Title: 5580259 60S ribosomal protein L7, Aedes aegypti [Q1HR81]

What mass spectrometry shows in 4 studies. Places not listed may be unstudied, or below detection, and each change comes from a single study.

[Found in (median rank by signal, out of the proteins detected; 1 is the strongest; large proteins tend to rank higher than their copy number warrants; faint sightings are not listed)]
Aag-2 cells  #25 of 1400 (1 study)
Aag-2 cells (Aedes aegypti with Chikungunya virus)  #26 of 1300 (1 study)
midgut  #53 of 2900 (1 study)
testis (Aedes aegypti with Wolbachia pipientis)  #160 of 2400 (1 study)
embryo (Aedes aegypti with Wolbachia pipientis)  #110 of 1000 (1 study)
larva  #120 of 860 (1 study)
adult female  #230 of 450 (1 study)